== Sus scrofa Gephyrin (GPHN) [A0A5G2QZ15] ==

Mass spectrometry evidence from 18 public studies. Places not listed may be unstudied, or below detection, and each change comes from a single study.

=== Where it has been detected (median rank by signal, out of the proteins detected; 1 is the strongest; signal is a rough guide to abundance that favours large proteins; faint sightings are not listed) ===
• caudate nucleus: rank 680 of 5100 (1 study)
• fermented sausage (Sus scrofa with Lactococcus lactis): rank 430 of 1900 (1 study)
• cerebral cortex: rank 680 of 4600 (1 study)
• kidney: rank 740 of 3300 (1 study)
• pituitary gland: rank 1100 of 6400 (1 study)
• endometrium: rank 1000 of 5100 (1 study)
• pancreas: rank 1500 of 6500 (2 studies, 1200 to 1700)
• liver: rank 1100 of 3700 (2 studies)
• left ventricle: rank 1400 of 5000 (1 study)
• right ventricle: rank 1500 of 5000 (1 study)
• left atrium: rank 1600 of 5200 (1 study)
• anterior pituitary cells: rank 1900 of 6400 (1 study)
• pancreatic ductal organoids: rank 2200 of 8300 (1 study)
• right atrium: rank 1800 of 5200 (1 study)
• heart left ventricle: rank 1600 of 3500 (1 study)
• duodenum: rank 1700 of 3500 (1 study)
• longissimus dorsi muscle: rank 2100 of 5100 (1 study)
• lung: rank 2200 of 4600 (1 study)
• stomach pylorus: rank 1900 of 3000 (1 study)
• lung: rank 2900 of 6100 (1 study)
• lung lower lobe: rank 2200 of 3200 (1 study)

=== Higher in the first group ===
• longissimus dorsi muscle of large-body Lijiang pigs | 6 months vs 0 months old, large-body Lijiang pigs | 2.4x (n=3)
• longissimus dorsi muscle of small-body Lijiang pigs | 6 months vs 0 months old, small-body Lijiang pigs | 1.6x (n=3)